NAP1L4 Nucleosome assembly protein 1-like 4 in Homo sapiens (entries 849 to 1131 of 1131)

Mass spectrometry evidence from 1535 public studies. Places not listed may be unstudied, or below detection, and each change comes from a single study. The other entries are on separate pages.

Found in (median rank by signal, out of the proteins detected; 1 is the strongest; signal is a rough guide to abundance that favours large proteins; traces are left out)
macrophages [no. 1700 of 3900 (1 study)]
adipose tissue mast cells [no. 1500 of 3000 (1 study)]
glomerulus [no. 1500 of 2900 (2 studies, 720 to 2300)]
cultured breast cell line [no. 2400 of 6900 (1 study)]
surgical drain fluid [no. 1200 of 1700 (1 study)]
OV231 cells [no. 2400 of 7200 (1 study)]
tumor-associated macrophages [no. 2000 of 4700 (2 studies, 1700 to 2300)]
HLE-B3 cells [no. 2000 of 4600 (1 study)]
PEO1 cells [no. 2300 of 6300 (1 study)]
proximal tubular epithelial cells [no. 2300 of 6400 (1 study)]
hepatic stellate cells [no. 2300 of 6400 (1 study)]
SCC-25 cells [no. 1700 of 3300 (1 study)]
3D bone model [no. 1800 of 3300 (1 study)]
HCA2 fibroblasts [no. 1400 of 2000 (1 study)]
H1688 cells [no. 1500 of 2200 (1 study)]
aortic valve [no. 1900 of 3800 (1 study)]
hepatocytes [no. 2100 of 4300 (6 studies, 1600 to 2900)]
BJ fibroblasts [no. 1600 of 2500 (1 study)]
pleura [no. 2500 of 5500 (1 study)]
occipital artery [no. 2300 of 4200 (1 study)]
mature monocyte-derived dendritic cells (Homo sapiens with human herpesvirus 1) [no. 2300 of 3800 (1 study)]
monocyte-derived mature dendritic cells (Homo sapiens with Human alphaherpesvirus 1) [no. 2400 of 3900 (1 study)]
D283 Med cells [no. 3800 of 9600 (1 study)]
valve interstitial cells [no. 3400 of 7600 (1 study)]
temporal artery [no. 2600 of 4200 (1 study)]
N/TERT-1 keratinocytes [no. 3300 of 6900 (1 study)]
fibroblasts (Homo sapiens with Human betaherpesvirus 5) [no. 3400 of 6900 (1 study)]

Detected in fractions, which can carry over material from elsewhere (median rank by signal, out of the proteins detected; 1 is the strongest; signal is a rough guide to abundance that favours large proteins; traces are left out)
iPSC-derived motor neurons, synaptosomes [no. 67 of 3300 (1 study)]
T-47D cells, extracellular vesicles [no. 36 of 690 (1 study)]
HEK293T cells, gel filtration complex fractions [no. 60 of 1500 (1 study)]
HEK293 cells, nucleus [no. 100 of 1200 (1 study)]
red blood cells, membranes [no. 100 of 1100 (1 study)]
blood, depleted of abundant proteins [no. 100 of 1100 (1 study)]
BLaER1 cells, chromatin [no. 230 of 4800 (1 study)]
HEK293F cells, cytosol [no. 200 of 2900 (1 study)]
BEAS-2B cells, cytoplasm [no. 250 of 3800 (1 study)]
NCI-H2081 cells, culture medium [no. 160 of 1400 (1 study)]
endothelial cell-pericyte junctions, cell-cell junctions [no. 110 of 630 (1 study)]
HEK293F cells, cytoplasm [no. 340 of 5700 (1 study)]
iPSC-derived astrocytes, extracellular vesicles [no. 270 of 3600 (1 study)]
iPSC-derived astrocytes, extracellular vesicles (Homo sapiens with JC polyomavirus) [no. 280 of 3600 (1 study)]
kidney organoids, cellular fraction [no. 320 of 4100 (1 study)]
fetal cortex cerebroids, cellular CHAPS-soluble fraction [no. 270 of 2700 (1 study)]
rhabdomyosarcoma cells, membranes [no. 340 of 4500 (1 study)]
fibroblasts, cytosol [no. 410 of 6100 (1 study)]
MT-2 cells, culture medium (Homo sapiens with human T-lymphotropic virus 1) [no. 150 of 830 (1 study)]
fibroblasts, cytosol (Homo sapiens with Murine respirovirus) [no. 430 of 5900 (1 study)]
brain white matter, myelin [no. 390 of 4600 (1 study)]
SU-DHL-5 cells, chromatin [no. 340 of 3400 (1 study)]
MDA-MB-231 cells, cytosol [no. 380 of 4200 (1 study)]
blood plasma, depleted of abundant proteins [no. 360 of 3500 (2 studies, 160 to 560)]
pancreatic cancer cells, culture medium [no. 220 of 1300 (1 study)]
HEK293 cells, exported nanoparticle-condensate complexes [no. 340 of 2500 (1 study)]
KG-1a cells, SMA-resistant membranes [no. 350 of 2700 (1 study)]
retina, extracellular vesicles [no. 240 of 1300 (1 study)]
Jurkat cells, extracellular vesicles [no. 380 of 3100 (2 studies, 350 to 410)]
neuroblastoma xenograft, plasma membrane [no. 450 of 4300 (1 study)]
caudate nucleus, extracellular vesicles [no. 200 of 840 (1 study)]
angular gyrus, Sarkosyl-soluble fraction [no. 460 of 4000 (1 study)]
hippocampus, extracellular vesicles [no. 220 of 870 (1 study)]
ASC52telo cells, extracellular vesicles [no. 450 of 3700 (1 study)]
pancreatic cancer stem cells, culture medium [no. 280 of 1400 (1 study)]
kidney organoids, extracellular matrix [no. 460 of 3500 (1 study)]
aorta, anion exchange early peak [no. 260 of 1200 (1 study)]
apoptotic bodies, extracellular vesicles [no. 370 of 2200 (1 study)]
K562 cells, extracellular vesicles [no. 270 of 1200 (1 study)]
engineered vascular tissue, soluble extract [no. 730 of 8100 (1 study)]
HL-60 cells, nucleus [no. 350 of 1900 (1 study)]
brain microvascular endothelial cells, culture medium [no. 340 of 1700 (1 study)]
KE-37 cells, centrosomes [no. 460 of 3000 (1 study)]
naive pluripotent stem cells, chromatin [no. 630 of 5600 (1 study)]
HNSCC cell lines, culture medium [no. 460 of 3000 (1 study)]
seminal plasma, extracellular vesicles [no. 400 of 2200 (1 study)]
LAPC-4 cells, extracellular vesicles [no. 670 of 5600 (1 study)]
KU812 cells, RNA-binding proteome [no. 340 of 1400 (1 study)]
foreskin fibroblasts, cytoplasm [no. 700 of 5900 (1 study)]
BxPC-3 cells, culture medium [no. 470 of 2600 (1 study)]
A549 cells, early endosomes (Homo sapiens with Influenza A virus) [no. 800 of 7400 (1 study)]
retina, lysis buffer extract [no. 620 of 4400 (1 study)]
induced pluripotent stem cells, culture medium [no. 370 of 1600 (1 study)]
HEK293 cells, culture medium [no. 470 of 2500 (1 study)]
HCT116 cells, cytoplasm [no. 520 of 3000 (2 studies, 460 to 570)]
Expi293F cells, extracellular vesicles [no. 510 of 2900 (1 study)]
MIHA cells, extracellular vesicles [no. 420 of 1800 (1 study)]
SW480 cells, extracellular vesicles [no. 450 of 2000 (1 study)]
iPSC-derived astrocytes, culture medium [no. 560 of 3100 (1 study)]
K562 cells, NP-40-soluble fraction [no. 740 of 5400 (1 study)]
BEAS-2B cells, nucleus [no. 610 of 3600 (1 study)]
HCT116 cells, culture medium [no. 500 of 2400 (2 studies, 460 to 550)]
SW480 cells, culture medium [no. 630 of 3700 (2 studies, 620 to 640)]
aorta, anion exchange late peak [no. 430 of 1700 (1 study)]
WI-26 fibroblasts, culture medium [no. 480 of 2000 (1 study)]
C-33 A cells, cytoplasm [no. 520 of 2300 (1 study)]
A549 cells, late endosomes (Homo sapiens with Influenza A virus) [no. 920 of 7200 (1 study)]
HEK293 cells, nucleoplasm [no. 690 of 4000 (1 study)]
MEG-01 cells, secretome [no. 540 of 2300 (1 study)]
retina, RIPA buffer extract [no. 770 of 4600 (1 study)]
HD-MB03 cells, nucleus [no. 530 of 2200 (1 study)]
MDA-MB-231 cells, sheddome supernatant [no. 530 of 2100 (1 study)]
HS-5 cells, culture medium [no. 520 of 1900 (1 study)]
fetal cortex cerebroids, soluble ECM fraction [no. 630 of 2800 (1 study)]
brain microvascular endothelial cells, extracellular vesicles [no. 640 of 2900 (1 study)]
MDA-MB-231 cells, membranes [no. 790 of 4300 (1 study)]
PANC-1 cells, culture medium [no. 580 of 2200 (2 studies, 470 to 700)]
NLF cells, plasma membrane [no. 820 of 4300 (1 study)]
SH-SY5Y cells, extracellular neuromelanin-like granules [no. 540 of 1900 (1 study)]
HPDE cells, culture medium [no. 560 of 2000 (1 study)]
HEK293 cells, cytosol [no. 740 of 3500 (1 study)]
U937 cells, culture medium [no. 580 of 2100 (1 study)]
Huh7 cells, cytoplasm [no. 980 of 5700 (1 study)]
MDS-L cells, nucleus [no. 640 of 2400 (1 study)]
umbilical vein endothelial cells, mitochondria (Homo sapiens with Acinetobacter baumannii) [no. 660 of 2600 (1 study)]
pancreatic ductal adenocarcinoma cells, secretome [no. 740 of 3100 (1 study)]
Man-13 embryonic stem cells, culture medium [no. 640 of 2300 (1 study)]
HUVEC, culture medium [no. 740 of 3100 (1 study)]
colorectal cancer cell lines, culture medium [no. 860 of 4100 (1 study)]
HT-29 cells, extracellular vesicles [no. 650 of 2300 (1 study)]
vascular smooth muscle cells, extracellular vesicles [no. 860 of 3900 (1 study)]
pancreatic cancer cell lines, culture medium [no. 890 of 4100 (1 study)]
16HBE14o- cells, microvesicles [no. 870 of 3800 (1 study)]
NCCIT cells, membranes [no. 820 of 3400 (1 study)]
COLO 205 cells, culture medium [no. 670 of 2200 (1 study)]
myoblasts, membranes [no. 790 of 3000 (1 study)]
IMR-90 cells, soluble fraction [no. 1200 of 7100 (1 study)]
LS1034 cells, culture medium [no. 1100 of 5700 (1 study)]
P493-6 cells, membranes [no. 770 of 2700 (1 study)]
KM12L4a cells, culture medium [no. 780 of 2700 (1 study)]
cerebral cortex, synaptoneurosomes [no. 1100 of 5400 (1 study)]
spinal cord, synaptoneurosomes [no. 1100 of 5500 (1 study)]
HEK293T cells, extracellular vesicles [no. 990 of 4200 (1 study)]
cancer-associated fibroblasts, culture medium [no. 990 of 4100 (1 study)]
virions (Zaire ebolavirus with Homo sapiens) [no. 910 of 3300 (1 study)]
lung cancer cell lines, culture medium [no. 1000 of 4100 (1 study)]
HCT116 cells, membranes [no. 980 of 3800 (1 study)]
angular gyrus, sarkosyl-insoluble fraction [no. 1400 of 7500 (1 study)]
engineered vascular tissue, ECM-enriched extract (guanidine) [no. 1400 of 7800 (1 study)]
hippocampus, lysis buffer extract [no. 1100 of 4300 (1 study)]
U2OS cells, mitochondrial membranes [no. 980 of 3600 (1 study)]
HEK293 cells, soluble fraction [no. 1100 of 4300 (1 study)]
16HBE14o- cells, microvesicles (Homo sapiens with Mycobacteroides abscessus) [no. 1100 of 4500 (1 study)]
white matter, extracellular vesicles [no. 1000 of 3500 (1 study)]
IMR-5 cells, plasma membrane [no. 1200 of 4500 (1 study)]
HBEC34-KT cells, culture medium [no. 1300 of 5000 (1 study)]
NB-EBC1 cells, plasma membrane [no. 1300 of 5000 (1 study)]
SH-SY5Y cells, plasma membrane [no. 1200 of 4600 (1 study)]
retinal pigment epithelium, mitochondria-enriched fraction [no. 1200 of 4100 (1 study)]
hippocampus, RIPA buffer extract [no. 1200 of 4200 (1 study)]
NGP cells, plasma membrane [no. 1500 of 5500 (1 study)]
cerebral cortex, microvessels [no. 1600 of 6100 (1 study)]
metastatic melanoma tissue, extracellular vesicles [no. 1800 of 6000 (1 study)]

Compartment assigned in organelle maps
cytosol [U2OS cells, HEK293 cells, THP-1 cells, iNeurons, HaCaT cells, CFBE41o- cells, A549 cells]

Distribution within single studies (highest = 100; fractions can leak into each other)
haematopoietic and lymphoid cancer cell lines 100, kidney cancer cell lines 83, bone cancer cell lines 82, large intestine cancer cell lines 74, down to biliary tract cancer cell lines 28
liver sinusoidal endothelial cells 100, Kupffer cells 46, hepatic stellate cells 24, hepatocytes 12
SK-MEL-1 cells 100, SH-4 cells 59, G-361 cells 48, SK-MEL-3 cells 40, down to A375 cells 32
COR-L24 cells 100, TT cells 58, SU.86.86 cells 29, KYSE-270 cells 23
HFE cells 100, NUGC cells 57, MKN cells 36
fractions of trophectoderm stem cells: whole 100, extracellular vesicles 60
K562 cells 100, Jurkat cells 93, SK-MEL-147 cells 92, BLM cells 91, down to NCI-H2030 cells 36
PANC-1 cells 100, AsPC-1 cells 69, Panc 10.05 cells 54, MIA PaCa-2 cells 46, down to HPAC cells 37
PANC-1 cells 100, PANC-1 and stellate cell co-culture 84, pancreatic stellate cells 35
SK-OV-3 cells 100, A2780 cells 82, OVSAHO cells 71, ES-2 cells 68, down to CaOV3 cells 42
reticulocytes 100, bone marrow reticulocytes 95, red blood cells 47
gastric tumor tissue immune cells 100, gastric tumor stroma 51, gastric tumor tissue 27
fractions of aorta: anion exchange early peak 100, anion exchange late peak 67, whole extract 25
fractions of MDA-MB-231 cells: large extracellular vesicles 100, small extracellular vesicles 32, motile vesicles 25, blebbisomes 23

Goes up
human 22Rv1 prostate cancer cells; PeS-9 (4 µM, 48 h) vs DMSO vehicle: 1.6-fold (n=3)
blood plasma fractions of elderly patients after depletion of abundant proteins; activated platelet-rich plasma vs platelet-poor plasma: 1.8-fold (n=32)
human Calu-3 cells; SARS-CoV-2 infection (24 h) vs mock: 1.6-fold (n=3)
human cerebral organoids derived from stem cells; day 43 vs day 0 of differentiation: 1.4-fold (n=4)
human cerebral organoids derived from stem cells; day 70 vs day 0 of differentiation: 1.3-fold (n=4)
human CRL-1620 brain cancer cells; Plasmax vs DMEM culture medium: 2.1-fold (n=3)
culture medium of human HaCaT keratinocytes; IL-1β vs vehicle control: 1.8-fold (n=5)
human HAP1 cells; IFNα2a vs untreated, in USP18 knockout: 1.5-fold (n=3)
human HCC827 lung adenocarcinoma cells; gefitinib-resistant HCC827/GR vs parental HCC827: 1.6-fold (n=3)
secretome (conditioned medium) of human Huh-7 cells; 5 uM alpha-amanitin (24 h) vs DMSO control: 1.4-fold (n=2)
human imBMEP-A immortalized bone marrow erythroid progenitor cells; day 7 vs day 0 of differentiation: 1.5-fold (n=8)
H9 human embryonic stem cells differentiating into induced neurons by NGN2 induction; day 10 vs day 0 of neuronal differentiation: 1.5-fold (n=2)
lysosomes isolated by Lyso-IP from human K562 CRISPRi cells (total lysosomal extract); ATP6V1E1 knockdown vs non-targeting control: 1.5-fold (n=3)
adjacent non-tumour kidney tissue from patients with chromophobe renal cell carcinoma; chromophobe renal cell carcinoma tumour vs adjacent healthy kidney tissue: 2.6-fold (n=10)
liver tissue from patients with hepatocellular carcinoma; hepatocellular carcinoma tumor vs adjacent non-tumor tissue: 1.7-fold (n=124)
liver tissue of hepatocellular carcinoma patients; hepatocellular carcinoma tumor vs matched adjacent non-tumor tissue: 2-fold (n=8)
formalin-fixed paraffin-embedded liver tissue from patients with hepatocellular carcinoma; lymphocyte-rich hepatocellular carcinoma vs adjacent normal tissue: 2-fold (n=13)
early-stage non-small cell lung cancer tumours; large cell neuroendocrine carcinoma vs adenocarcinoma: 1.4-fold (n=10)
formalin-fixed paraffin-embedded pancreas tissue from people; pancreatoblastoma vs normal: 1.7-fold (n=9)
in vitro differentiated human SGBS adipocytes; 10 µM TBBPS vs DMSO (8 days): 1.7-fold (n=4)
in vitro differentiated human SGBS adipocytes; 10 µM TCBPS vs DMSO (8 days): 1.5-fold (n=4)
tissue-engineered human veins; reconditioning with whole blood vs decellularized: 1.5-fold (n=15)

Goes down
human bone marrow-derived mesenchymal stromal cells expanded in culture; adipogenic differentiation (14 days) vs undifferentiated: 2-fold (n=5)
human BxPC-3 pancreatic ductal adenocarcinoma cells; RS-35d (20 µM, 24 h) vs DMSO vehicle: 2.9-fold (n=3)
cortical neurons differentiated from human induced pluripotent stem cells vs neural progenitor cells differentiated from human induced pluripotent stem cells; neurons vs neural progenitor cells: 1.6-fold (n=6)
10-week cortical organoids differentiated from human induced pluripotent stem cells vs human induced pluripotent stem cells (UCLiOO017-A-1 line); cortical organoids (BrainPhys medium) vs undifferentiated iPSCs: 2-fold (n=3)
human neocortex-derived neuroepithelial stem cell cultures; 60 days of differentiation vs undifferentiated stem cells: 6.3-fold (n=3)
human neocortex-derived neuroepithelial stem cell cultures; 120 days of differentiation vs undifferentiated stem cells: 1.9-fold (n=2)
conditioned medium of human DiFi colorectal cancer cells; 3D bioreactor vs 2D plate culture, supermeres: 4.8-fold (n=3)
microdissected parenchymal regions of pancreas from pancreatic ductal adenocarcinoma patients; neoplastic parenchyma vs histologically healthy acinar parenchyma: 1.7-fold (n=9)
extracellular vesicles from human HEK-293T cells; TSPAN2 overexpression vs CD63 overexpression: 1.6-fold (n=3)
human Hep3B hepatoma cells with endogenous PNPLA3 (HiBiT-tagged); PNPLA3-I148M vs wild-type PNPLA3: 1.4-fold (n=8)
human HMC3 microglial cells; narciclasine (24 h) vs DMSO: 1.5-fold (n=3)
human hiPSC-derived Ngn2-induced neurons vs human hiPSCs; Ngn2-induced neurons (18 days) vs hiPSCs: 2.1-fold (n=2)
human Ff-I01 iPSCs differentiated into hepatocyte-like cells in 2D culture; day 7 of differentiation vs day 0 iPSCs: 1.9-fold (n=3)
human Ff-I01 iPSCs differentiated into hepatocyte-like cells in 2D culture; day 9 of differentiation vs day 0 iPSCs: 1.8-fold (n=3)
human Ff-I01 iPSCs differentiated into hepatocyte-like cells in 2D culture; day 11 of differentiation vs day 0 iPSCs: 2-fold (n=3)
human Ff-I01 iPSCs differentiated into hepatocyte-like cells in 2D culture; day 13 of differentiation vs day 0 iPSCs: 2.2-fold (n=3); this study has 2 more such comparisons
human K029A melanoma cells; chronic BRAF-inhibitor resistant vs parental, both DMSO-treated: 2-fold (n=3)
human MHH-ES-1 Ewing sarcoma cells with doxycycline-inducible EWSR1-FLI1 shRNA; doxycycline-induced EWSR1-FLI1 knockdown vs untreated: 1.6-fold (n=3)
pancreatic cells differentiated in vitro from human embryonic stem cell line HUES8; day 59 duct-like organoids vs day 13 pancreatic progenitors: 1.5-fold (n=3)
human PaTu-8902 pancreatic cancer cells; 5 uM brequinar (24 h) vs DMSO: 1.5-fold (n=3)
human PaTu-8902 pancreatic cancer cells; 500 nM brequinar (7 days) vs DMSO: 1.7-fold (n=3)
human PaTu-8902 pancreatic cancer cells; 5 uM brequinar (7 days) vs DMSO: 1.6-fold (n=3)
human erythrocytes isolated from peripheral blood vs human circulating reticulocytes isolated from peripheral blood; erythrocytes vs circulating reticulocytes: 1.9-fold (n=4)
human ReNcell neural stem cells differentiated into neurons; day 18 vs day 0 of neuronal induction, 3D culture: 1.4-fold (n=2)
human SH-SY5Y neuroblastoma cells; retinoic acid (7 days) vs vehicle: 1.6-fold (n=3)
human SH-SY5Y neuroblastoma cells; retinoic acid in 10% FBS for 6 days vs undifferentiated: 1.7-fold (n=3)
human SW620 colorectal cancer cells; oxaliplatin vs untreated, both with OGT knockdown: 1.5-fold (n=3)
in vitro stimulated primary human T cells; chronic vs acute stimulation at day 6: 1.6-fold (n=3)
in vitro stimulated primary human T cells; chronic vs acute stimulation at day 8: 1.8-fold (n=3)
human THP-1 cells; Semliki Forest virus infection vs mock: 1.8-fold (n=4)
PMA-differentiated human THP-1 macrophages vs human THP-1 cells; PMA-differentiated M0 macrophages vs undifferentiated THP-1 monocytes: 2.2-fold (n=3)
tumour interstitial fluid from human skin tumour biopsies; squamous cell carcinoma vs basal cell carcinoma: 1.7-fold (n=7)
human WaGa Merkel cell carcinoma cells; TA shRNA knockdown vs wild type (10 days): 1.7-fold (n=3)

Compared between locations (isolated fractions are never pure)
guanidine-HCl extracts of thoracic aortic aneurysm tissue from patients; anion exchange late peak vs protein extract: 2.7-fold higher (n=3)
guanidine-HCl extracts of thoracic aortic aneurysm tissue from patients; anion exchange early peak vs protein extract: 4-fold higher (n=3)
washed milk fat globules from human breast milk; milk fat globule membrane fraction vs intact milk fat globules: 2.8-fold lower (n=12)
Homo sapiens CD4+ T cells; nucleus vs cytosol, resting cells: 2.9-fold lower (n=3)
Homo sapiens CD4+ T cells; membrane/organelle fraction vs cytosol, resting cells: 2.5-fold lower (n=3)
Homo sapiens; CD8+ T cells vs B cells: 3.4-fold higher (n=4)
cortical brain tissue of healthy adult humans; isolated cerebral vessels vs bulk cortical tissue: 3.9-fold lower (n=4)
Homo sapiens cultured cells; nucleus vs cytoplasm in mock-infected cells: 2.2-fold lower (n=4)
Homo sapiens; cultured fibroblasts vs cultured keratinocytes: 2.8-fold higher (n=5)
conditioned medium of human DiFi colorectal cancer cells; exomeres vs extracellular vesicle pellet, 2D culture: 2.5-fold higher (n=3)
conditioned medium of human DiFi colorectal cancer cells; supermeres vs extracellular vesicle pellet, 2D culture: 2.8-fold higher (n=3)
laser-capture microdissected formalin-fixed lung tissue from humans; fibroblastic foci vs IPF alveoli: 1.6-fold higher (n=12)
Homo sapiens; foreskin fibroblasts vs H9 embryonic stem cells: 1.4-fold lower (n=3)
Homo sapiens foreskin fibroblasts; nuclear vs cytoplasmic fraction, mock-infected: 3.9-fold lower (n=3)
Homo sapiens HEK293F cells; nuclear fraction vs cytoplasmic fraction: 8-fold lower (n=4)
human HEK293T cells expressing cleavable epitope-tagged REEP5; microsomes vs cell lysate: 1.4-fold lower (n=3)
human HEK293T cells expressing cleavable epitope-tagged SEC61b; microsomes vs cell lysate: 1.7-fold lower (n=3)
Homo sapiens; HT-29 cells vs iPSCs: 1.4-fold higher (n=3)
Homo sapiens; KURAMOCHI vs CAOV3 cells: 1.6-fold higher (n=6)
Homo sapiens; liver sinusoidal endothelial cells vs hepatocytes: 7.8-fold higher (n=3)
Homo sapiens; monocytes vs CD8+ T cells: 2.5-fold lower (n=4)
Homo sapiens; ductal organoids vs exocrine tissue: 2.4-fold higher (n=2)
human SW480 colorectal cancer cells; small extracellular vesicles vs cell lysate: quantified only in SW480 lysate (n=3)
Homo sapiens trophectoderm stem cells; extracellular vesicles vs whole cell lysate: 1.5-fold lower (n=6)

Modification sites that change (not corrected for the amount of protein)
K94 acetylation (Q99733): human HAP1 cells; HDAC3 knockout with catalytically inactive HDAC3 vs wild type: 1.5-fold lower (n=3)
S12 phosphorylation (Q99733): human 5637 bladder cancer cells; hypoxia and glucose deprivation vs normoxia and glucose-replete: 3.1-fold lower (n=3)
S12 phosphorylation (Q99733): human foreskin fibroblast HFF-1 cells; monkeypox virus infection (24 h) vs mock: quantified only in MPXV 24 h (n=5)
S12 phosphorylation (Q99733): human iPSC-derived alveolar epithelial type 2 cells carrying doxycycline-inducible KRAS G12D; doxycycline-induced KRAS G12D vs vehicle: 1.3-fold lower (n=4)
S12 phosphorylation (Q99733): human MM.1S multiple myeloma cells; z-VAD-FMK added to carfilzomib vs carfilzomib alone: 2.7-fold lower (n=3)
S12 phosphorylation (Q99733): human WM239a melanoma cells stably expressing BRAF V600E; trametinib (1 µM, 2 h) vs DMSO: 2.7-fold higher (n=4)
S121 phosphorylation (Q99733): human retinal pigment epithelial cells; okadaic acid vs untreated: 1.4-fold lower (n=3)
S121 phosphorylation (Q99733): human pluripotent stem cells differentiating into cerebral organoids; 4 days vs 0 min of differentiation: 1.5-fold higher (n=4)
S121 phosphorylation (Q99733): human pluripotent stem cells differentiating into cerebral organoids; 8 days vs 0 min of differentiation: 1.5-fold higher (n=4)
S125 phosphorylation (Q99733): human Jurkat T cells; activation for 6 h vs unstimulated: 2.5-fold lower (n=3)
S125 phosphorylation (Q99733): human retinal pigment epithelial cells; okadaic acid vs untreated: 1.4-fold lower (n=3)
S125 phosphorylation (Q99733): differentiated human SGBS adipocytes at day 12; 2 µM rosiglitazone vs solvent control: 4.3-fold higher (n=4)
S125 phosphorylation (Q99733): human SW837 colorectal cancer cells; MRTX1257 (72 h) vs DMSO: 2.7-fold lower (n=4)
S14 phosphorylation (Q99733): human RPE-1 retinal pigment epithelial cells; DYRK1A(WT)-SFB overexpression vs parental: 2.6-fold lower (n=4)
S14 phosphorylation (Q99733): human RPE-1 retinal pigment epithelial cells; kinase-dead DYRK1A(K188R)-SFB vs wild-type DYRK1A-SFB overexpression: 2.1-fold higher (n=4)
S22 phosphorylation (Q99733): human PANC-1 pancreatic carcinoma cells; vvDD-IL2 vaccinia virus infection vs mock: 2.7-fold higher (n=4)
S5 phosphorylation (Q99733): human 5637 bladder cancer cells; hypoxia and glucose deprivation vs normoxia and glucose-replete: 4.8-fold lower (n=3)
S5 phosphorylation (Q99733): human retinal pigment epithelial cells; USP7 inhibitor (2 h) vs untreated: 1.4-fold lower (n=3)
S5 phosphorylation (Q99733): human retinal pigment epithelial cells; USP7 inhibitor (4 h) vs untreated: 1.4-fold lower (n=2)
S5 phosphorylation (Q99733): human retinal pigment epithelial cells; okadaic acid vs untreated: 1.9-fold higher (n=3)
S5 phosphorylation (Q99733): human RPE1 epithelial cells; DYRK1B-SFB overexpression (doxycycline, 36 h) vs DYRK1B control line: 1.3-fold lower (n=2)
S5 phosphorylation (Q99733): human pluripotent stem cells differentiating into cerebral organoids; 4 days vs 0 min of differentiation: 1.5-fold lower (n=4)
S5 phosphorylation (Q99733): human pluripotent stem cells differentiating into cerebral organoids; 8 days vs 0 min of differentiation: 1.6-fold lower (n=4)
S5 phosphorylation (Q99733): human SW-480 colorectal adenocarcinoma cells; LB-100 (4 µM, 12 h) vs untreated: 2.2-fold higher (n=4)
S5 phosphorylation (Q99733): human SW837 colorectal cancer cells; MRTX1257 (24 h) vs DMSO: 1.3-fold lower (n=4)
S5 phosphorylation (Q99733): human SW837 colorectal cancer cells; MRTX1257 (72 h) vs DMSO: 1.7-fold lower (n=4)
S54 phosphorylation (Q99733): human RPE1 epithelial cells; DYRK1B-SFB overexpression (doxycycline, 36 h) vs DYRK1B control line: 1.3-fold higher (n=2)
S7 phosphorylation (Q99733): human 59M ovarian cancer cells; CT45 siRNA vs control siRNA, carboplatin: 2.1-fold lower (n=4)
S7 phosphorylation (Q99733): human foreskin fibroblast HFF-1 cells; monkeypox virus infection (24 h) vs mock: 1.8-fold higher (n=5)
S7 phosphorylation (Q99733): human MDA-MB-231 breast cancer cells; 500 nM HSND80 (24 h) vs DMSO: 3.8-fold lower (n=4)
S7 phosphorylation (Q99733): human retinal pigment epithelial cells; USP7 inhibitor (2 h) vs untreated: 1.4-fold lower (n=3)
S7 phosphorylation (Q99733): human retinal pigment epithelial cells; okadaic acid vs untreated: 1.8-fold higher (n=3)
S7 phosphorylation (Q99733): human pluripotent stem cells differentiating into cerebral organoids; 8 days vs 0 min of differentiation: 1.6-fold lower (n=4)
T51 phosphorylation (Q99733): human 5637 bladder cancer cells; hypoxia and glucose deprivation vs normoxia and glucose-replete: 2.4-fold lower (n=3)
T51 phosphorylation (Q99733): human PANC-1 pancreatic carcinoma cells; vvDD-IL2 vaccinia virus infection vs mock: 1.9-fold lower (n=4)
T51 phosphorylation (Q99733): human SW-480 colorectal adenocarcinoma cells; LB-100 (4 µM, 12 h) vs untreated: 3.8-fold higher (n=4)
T51 phosphorylation (Q99733): human U251 glioblastoma cells; 10 µM ALGERNON (72 h) vs untreated: 1.7-fold higher (n=4)
T58 phosphorylation (Q99733): human BL-2 Burkitt lymphoma cells; 30 min anti-IgM stimulation vs unstimulated, both with DMSO solvent: 1.5-fold higher (n=2)
Y55 phosphorylation (Q99733): human ML-1 cells; 10% serum (10 min) vs untreated: 3.7-fold higher (n=4)